LINF_360037500 – succinyl-CoA ligase, Leishmania infantum

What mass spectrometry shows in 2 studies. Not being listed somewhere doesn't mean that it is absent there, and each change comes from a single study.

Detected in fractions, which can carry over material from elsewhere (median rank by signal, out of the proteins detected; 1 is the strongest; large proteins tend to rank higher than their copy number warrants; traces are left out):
- metacyclic promastigotes, flagella (Leishmania amazonensis with Leishmania mexicana with Leishmania infantum) [no. 580 of 9100 (1 study)]

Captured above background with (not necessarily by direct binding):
- anti-HA pull-downs from cytoplasmic extracts of Leishmania infantum promastigotes | EIF4G3-HA pull-down vs untagged control, 24 h culture | quantified only in EIF4G3 24 h (n=2)
- anti-HA pull-downs from cytoplasmic extracts of Leishmania infantum promastigotes | EIF4G4-HA pull-down vs untagged control, 24 h culture | quantified only in EIF4G4 24 h (n=2)
- anti-HA pull-downs from cytoplasmic extracts of Leishmania infantum promastigotes | EIF4G3-HA pull-down vs untagged control, 48 h culture | quantified only in EIF4G3 48 h (n=3)
- anti-HA pull-downs from cytoplasmic extracts of Leishmania infantum promastigotes | EIF4G4-HA pull-down vs untagged control, 48 h culture | quantified only in EIF4G4 48 h (n=3)